## 5-Hydroxymethylfurfural

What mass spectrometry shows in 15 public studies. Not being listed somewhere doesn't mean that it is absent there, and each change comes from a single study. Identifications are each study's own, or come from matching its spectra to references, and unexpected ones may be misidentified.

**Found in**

* blood serum (Canis lupus familiaris); 2 studies
* blood plasma (Homo sapiens); 2 studies
* whole animal (Aphaenogaster picea); 1 study
* uterine fluid (Bos taurus); 1 study
* mother bulb (Corydalis yanhusuo); 1 study
* son bulb (Corydalis yanhusuo); 1 study
* feces (Homo sapiens); 1 study
* amygdala (Mus musculus); 1 study
* leaf (Panicum maximum); 1 study
* fruit (Phoenix dactylifera); 1 study
* flag leaf (Triticum aestivum); 1 study
* stromatolite mat (microbial community); 1 study
* feces (microbial community with Homo sapiens); 1 study

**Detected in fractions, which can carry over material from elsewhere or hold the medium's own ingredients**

* HL-1 cells, culture medium (Mus musculus); 1 study

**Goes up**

* serum of pet dogs; diabetic vs healthy, both fasted: 2.7x (n=9)
* serum of pet dogs; diabetic vs healthy, both fed: 2.8x (n=6)
* culture medium of HL-1 atrial cardiomyocyte cells transduced with MuRF1 shRNA adenovirus vs culture medium of HL-1 atrial cardiomyocyte cells transduced with scrambled shRNA adenovirus; MuRF1 shRNA vs scrambled shRNA, after 6 h stretch: 1.7x (n=6)
* leaves of field-grown Panicum maximum plants; elevated temperature (+2 C) vs ambient temperature, 30 days: 7.7x (n=4)

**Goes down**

* mother bulbs of field-grown Corydalis yanhusuo; maturity period vs expansion period: 10x (n=3)
* son bulbs of field-grown Corydalis yanhusuo; maturity period vs expansion period: 3.2x (n=3)